RAP domain-containing protein (TGGT1_290460), Toxoplasma gondii

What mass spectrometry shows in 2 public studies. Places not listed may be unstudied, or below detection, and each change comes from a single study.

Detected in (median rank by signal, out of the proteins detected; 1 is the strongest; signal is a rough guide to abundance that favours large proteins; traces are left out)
- tachyzoites | rank 2700 of 4400 (1 study)

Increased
- 1% oxygen vs 21% oxygen, in parasites with wild-type TgPRO — Toxoplasma gondii tachyzoites (RH dKU80 background) complemented with TgPRO, grown in human fibroblasts and isolated — 1.3× (n=3)
- 1% oxygen vs 21% oxygen, in parasites with RNA-binding-deficient TgPRO mutant — Toxoplasma gondii tachyzoites (RH dKU80 background) complemented with TgPRO, grown in human fibroblasts and isolated — 1.3× (n=3)